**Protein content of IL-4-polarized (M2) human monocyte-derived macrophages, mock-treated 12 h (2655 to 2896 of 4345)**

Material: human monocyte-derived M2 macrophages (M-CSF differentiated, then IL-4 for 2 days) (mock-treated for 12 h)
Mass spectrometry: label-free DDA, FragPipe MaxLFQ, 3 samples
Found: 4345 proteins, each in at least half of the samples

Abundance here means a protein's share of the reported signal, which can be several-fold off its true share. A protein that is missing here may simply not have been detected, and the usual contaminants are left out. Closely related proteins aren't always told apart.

symbol	name	amount (ppm)
PPM1A	Protein phosphatase 1A	28
MT-ND4	NADH-ubiquinone oxidoreductase chain 4	28
WDR81	WD repeat-containing protein 81	28
KPNA1	Importin subunit alpha-5	28
TRMT10C	tRNA methyltransferase 10 homolog C	28
SORT1	Sortilin	28
BRIX1	Ribosome biogenesis protein BRX1 homolog	28
IPO5	Importin-5	28
CUL3	Cullin-3	28
LXN	Latexin	28
LARS2	Leucine--tRNA ligase, mitochondrial	28
HECTD3	E3 ubiquitin-protein ligase HECTD3	28
EIF2B5	Translation initiation factor eIF2B subunit epsilon	28
OGA	Protein O-GlcNAcase	28
PRMT5	Protein arginine N-methyltransferase 5	28
CD109	CD109 antigen	28
TMUB1	Transmembrane and ubiquitin-like domain-containing protein 1	28
UBLCP1	Ubiquitin-like domain-containing CTD phosphatase 1	28
ARFIP1	Arfaptin-1	28
EEF1E1	Eukaryotic translation elongation factor 1 epsilon-1	27
NUP98	Nuclear pore complex protein Nup98-Nup96	27
MFSD10	Major facilitator superfamily domain-containing protein 10	27
RBM12B	RNA-binding protein 12B	27
DDX18	ATP-dependent RNA helicase DDX18	27
BCKDHB	2-oxoisovalerate dehydrogenase subunit beta, mitochondrial	27
MITF	Microphthalmia-associated transcription factor	27
TRPM2	Transient receptor potential cation channel subfamily M member 2	27
SLK	STE20-like serine/threonine-protein kinase	27
RETREG2	Reticulophagy regulator 2	27
OXA1L	Mitochondrial inner membrane protein OXA1L	27
GAPVD1	GTPase-activating protein and VPS9 domain-containing protein 1	27
DGAT1	Diacylglycerol O-acyltransferase 1	27
CNPY4	Protein canopy homolog 4	27
WDFY4	WD repeat- and FYVE domain-containing protein 4	27
GTF2I	General transcription factor II-I	27
ATP11A	Phospholipid-transporting ATPase IH	27
NOC2L	Nucleolar complex protein 2 homolog	27
DENND3	DENN domain-containing protein 3	27
DMXL1	DmX-like protein 1	27
CARD19	Caspase recruitment domain-containing protein 19	27
SPRYD7	SPRY domain-containing protein 7	27
YBX3	Y-box-binding protein 3	27
QPCT	Glutaminyl-peptide cyclotransferase	27
DOCK10	Dedicator of cytokinesis protein 10	27
PEX16	Peroxisomal membrane protein PEX16	27
ATP9B	Probable phospholipid-transporting ATPase IIB	27
DOK1	Docking protein 1	27
GET4	Golgi to ER traffic protein 4 homolog	27
CWC15	Spliceosome-associated protein CWC15 homolog	27
MYBBP1A	Myb-binding protein 1A	27
IRGQ	Immunity-related GTPase family Q protein	27
TAPBPL	Tapasin-related protein	27
PRKAA1	5'-AMP-activated protein kinase catalytic subunit alpha-1	27
NHP2	H/ACA ribonucleoprotein complex subunit 2	27
CAMSAP1	Calmodulin-regulated spectrin-associated protein 1	27
BLOC1S2	Biogenesis of lysosome-related organelles complex 1 subunit 2	27
NUP155	Nuclear pore complex protein Nup155	27
NQO2	Ribosyldihydronicotinamide dehydrogenase [quinone]	27
COMMD8	COMM domain-containing protein 8	27
PCM1	Pericentriolar material 1 protein	27
USP8	Ubiquitin carboxyl-terminal hydrolase 8	27
ARHGAP26	Rho GTPase-activating protein 26	27
CD83	CD83 antigen	27
LRRC40	Leucine-rich repeat-containing protein 40	27
MRE11	Double-strand break repair protein MRE11	27
MACROH2A2	Core histone macro-H2A.2	27
SEPHS2	Selenide, water dikinase 2	27
OTULINL	Inactive ubiquitin thioesterase OTULINL	27
MYO18A	Unconventional myosin-XVIIIa	27
AAK1	AP2-associated protein kinase 1	27
BCKDHA	2-oxoisovalerate dehydrogenase subunit alpha, mitochondrial	27
EMC6	ER membrane protein complex subunit 6	27
PTCD3	Small ribosomal subunit protein mS39	27
LIMK1	LIM domain kinase 1	27
OSBPL11	Oxysterol-binding protein-related protein 11	27
SF3A2	Splicing factor 3A subunit 2	26
SMARCA5	SWI/SNF-related matrix-associated actin-dependent regulator of chromatin subfamily A member 5	26
MRPS35	Small ribosomal subunit protein mS35	26
SPRYD4	SPRY domain-containing protein 4	26
TRAPPC5	Trafficking protein particle complex subunit 5	26
C19orf53	Leydig cell tumor 10 kDa protein homolog	26
CC2D1A	Coiled-coil and C2 domain-containing protein 1A	26
RRP12	RRP12-like protein	26
RCSD1	CapZ-interacting protein	26
SMAP1	Stromal membrane-associated protein 1	26
UBA5	Ubiquitin-like modifier-activating enzyme 5	26
GRK6	G protein-coupled receptor kinase 6	26
CPQ	Carboxypeptidase Q	26
UFD1	Ubiquitin recognition factor in ER-associated degradation protein 1	26
PLXNA1	Plexin-A1	26
PLSCR1	Phospholipid scramblase 1	26
EXOC5	Exocyst complex component 5	26
SLIRP	SRA stem-loop-interacting RNA-binding protein, mitochondrial	26
AKT1	RAC-alpha serine/threonine-protein kinase	26
PDLIM2	PDZ and LIM domain protein 2	26
SLC38A7	Sodium-coupled neutral amino acid transporter 7	26
SART1	U4/U6.U5 tri-snRNP-associated protein 1	26
FAM98B	Protein FAM98B	26
JAML	Junctional adhesion molecule-like	26
CLN8	Protein CLN8	26
TIA1	Cytotoxic granule associated RNA binding protein TIA1	26
WFS1	Wolframin	26
HAAO	3-hydroxyanthranilate 3,4-dioxygenase	26
LSM1	U6 snRNA-associated Sm-like protein LSm1	26
MRPL3	Large ribosomal subunit protein uL3m	26
ACSF3	Malonate--CoA ligase ACSF3, mitochondrial	26
MRPL19	Large ribosomal subunit protein bL19m	26
ISOC2	Isochorismatase domain-containing protein 2	26
RABL6	Rab-like protein 6	26
EEFSEC	Selenocysteine-specific elongation factor	26
ARFGAP2	ADP-ribosylation factor GTPase-activating protein 2	26
DDX27	Probable ATP-dependent RNA helicase DDX27	26
TKFC	Triokinase/FMN cyclase	26
SH3PXD2B	SH3 and PX domain-containing protein 2B	26
FUBP3	Far upstream element-binding protein 3	26
SURF1	Surfeit locus protein 1	26
MRPL22	Large ribosomal subunit protein uL22m	26
NUFIP2	FMR1-interacting protein NUFIP2	26
IL18	Interleukin-18	26
QNG1	Queuosine 5'-phosphate N-glycosylase/hydrolase	25
ANKHD1	Ankyrin repeat and KH domain-containing protein 1	25
MRPL44	Large ribosomal subunit protein mL44	25
NPEPL1	Probable aminopeptidase NPEPL1	25
CALCOCO2	Calcium-binding and coiled-coil domain-containing protein 2	25
SDF4	45 kDa calcium-binding protein	25
LARP4B	La-related protein 4B	25
HDAC1	Histone deacetylase 1	25
DRAP1	Dr1-associated corepressor	25
APOBEC3C	DNA dC->dU-editing enzyme APOBEC-3C	25
CLPTM1L	Lipid scramblase CLPTM1L	25
ADAM17	Disintegrin and metalloproteinase domain-containing protein 17	25
TMEM214	Transmembrane protein 214	25
IMPDH1	Inosine-5'-monophosphate dehydrogenase 1	25
NIT2	Omega-amidase NIT2	25
LHPP	Phospholysine phosphohistidine inorganic pyrophosphate phosphatase	25
SCRIB	Protein scribble homolog	25
PPIC	Peptidyl-prolyl cis-trans isomerase C	25
SIRT2	NAD-dependent protein deacetylase sirtuin-2	25
FMR1	Fragile X messenger ribonucleoprotein 1	25
DNTTIP2	Deoxynucleotidyltransferase terminal-interacting protein 2	25
ABCC1	Multidrug resistance-associated protein 1	25
GBF1	Golgi-specific brefeldin A-resistance guanine nucleotide exchange factor 1	25
COMMD1	COMM domain-containing protein 1	25
NUP54	Nucleoporin p54	25
GOLGA3	Golgin subfamily A member 3	25
TMEM115	Transmembrane protein 115	25
SLC39A10	Zinc transporter ZIP10	25
RBM12	RNA-binding protein 12	25
SKIC2	Superkiller complex protein 2	25
SULT1C2	Sulfotransferase 1C2	25
FKBP9	Peptidyl-prolyl cis-trans isomerase FKBP9	25
RPF2	Ribosome production factor 2 homolog	25
STAM2	Signal transducing adapter molecule 2	25
LUC7L3	Luc7-like protein 3	25
CIB1	Calcium and integrin-binding protein 1	25
STK11IP	Serine/threonine-protein kinase 11-interacting protein	25
SMARCD2	SWI/SNF-related matrix-associated actin-dependent regulator of chromatin subfamily D member 2	25
GOLGA5	Golgin subfamily A member 5	25
ATAD1	Outer mitochondrial transmembrane helix translocase	25
MMAB	Corrinoid adenosyltransferase MMAB	25
CREB1	Cyclic AMP-responsive element-binding protein 1	25
RBMXL1	RNA binding motif protein, X-linked-like-1	25
TMEM245	Transmembrane protein 245	25
MPZL1	Myelin protein zero-like protein 1	25
IAH1	Isoamyl acetate-hydrolyzing esterase 1 homolog	25
DCPS	m7GpppX diphosphatase	25
AGO2	Protein argonaute-2	25
TMEM70	Transmembrane protein 70, mitochondrial	25
MRPL38	Large ribosomal subunit protein mL38	25
ODR4	Protein odr-4 homolog	25
MLKL	Mixed lineage kinase domain-like protein	25
STUB1	E3 ubiquitin-protein ligase CHIP	25
MAPK13	Mitogen-activated protein kinase 13	24
PTGFRN	Prostaglandin F2 receptor negative regulator	24
EXOC2	Exocyst complex component 2	24
INPP5K	Inositol polyphosphate 5-phosphatase K	24
SLC4A1AP	Kanadaptin	24
TRIOBP	TRIO and F-actin-binding protein	24
LST1	Leukocyte-specific transcript 1 protein	24
SERPINB9	Serpin B9	24
UCK1	Uridine-cytidine kinase 1	24
IRAK4	Interleukin-1 receptor-associated kinase 4	24
RBM17	Splicing factor 45	24
ENTPD1	Ectonucleoside triphosphate diphosphohydrolase 1	24
PTPN11	Tyrosine-protein phosphatase non-receptor type 11	24
DDHD1	Phospholipase DDHD1	24
FDXR	NADPH:adrenodoxin oxidoreductase, mitochondrial	24
CC2D1B	Coiled-coil and C2 domain-containing protein 1B	24
KRR1	KRR1 small subunit processome component homolog	24
B3GAT3	Galactosylgalactosylxylosylprotein 3-beta-glucuronosyltransferase 3	24
IKBKB	Inhibitor of nuclear factor kappa-B kinase subunit beta	24
RIGI	Antiviral innate immune response receptor RIG-I	24
HEBP2	Heme-binding protein 2	24
BCAS2	Pre-mRNA-splicing factor SPF27	24
VPS36	Vacuolar protein-sorting-associated protein 36	24
TIMM8B	Mitochondrial import inner membrane translocase subunit Tim8 B	24
RABIF	Guanine nucleotide exchange factor MSS4	24
ZC3H14	Zinc finger CCCH domain-containing protein 14	24
SNU13	NHP2-like protein 1	24
FAIM	Fas apoptotic inhibitory molecule 1	24
VWA8	von Willebrand factor A domain-containing protein 8	24
CLMN	Calmin	24
IFNGR1	Interferon gamma receptor 1	24
DUT	Deoxyuridine 5'-triphosphate nucleotidohydrolase, mitochondrial	24
DR1	Protein Dr1	24
ECI2	Enoyl-CoA delta isomerase 2	24
B3GLCT	Beta-1,3-glucosyltransferase	24
COMMD10	COMM domain-containing protein 10	24
DOK2	Docking protein 2	24
DCUN1D1	DCN1-like protein 1	24
POLR2A	DNA-directed RNA polymerase II subunit RPB1	24
TXNDC9	Thioredoxin domain-containing protein 9	24
NCBP1	Nuclear cap-binding protein subunit 1	24
RRAGD	Ras-related GTP-binding protein D	24
PIP5K1C	Phosphatidylinositol 4-phosphate 5-kinase type-1 gamma	24
DHCR7	7-dehydrocholesterol reductase	24
ADAM9	Disintegrin and metalloproteinase domain-containing protein 9	24
PES1	Pescadillo homolog	24
SPINT1	Kunitz-type protease inhibitor 1	24
IMPA1	Inositol monophosphatase 1	24
RBX1	E3 ubiquitin-protein ligase RBX1	24
CCNYL1	Cyclin-Y-like protein 1	24
ARHGAP18	Rho GTPase-activating protein 18	24
MAIP1	m-AAA protease-interacting protein 1, mitochondrial	23
ECHDC1	Ethylmalonyl-CoA decarboxylase	23
CASK	Peripheral plasma membrane protein CASK	23
ABCB8	Mitochondrial potassium channel ATP-binding subunit	23
EI24	Etoposide-induced protein 2.4 homolog	23
RAP1GDS1	Rap1 GTPase-GDP dissociation stimulator 1	23
EIF2B2	Translation initiation factor eIF2B subunit beta	23
SLC66A3	Solute carrier family 66 member 3	23
CCDC124	Coiled-coil domain-containing protein 124	23
WDR55	WD repeat-containing protein 55	23
PDPK1	3-phosphoinositide-dependent protein kinase 1	23
PRKRA	Interferon-inducible double-stranded RNA-dependent protein kinase activator A	23
RELL1	RELT-like protein 1	23
CTNNB1	Catenin beta-1	23
WDR5	WD repeat-containing protein 5	23
ISOC1	Isochorismatase domain-containing protein 1	23
HNRNPLL	Heterogeneous nuclear ribonucleoprotein L-like	23
CRABP2	Cellular retinoic acid-binding protein 2	23
BPHL	Serine hydrolase BPHL	23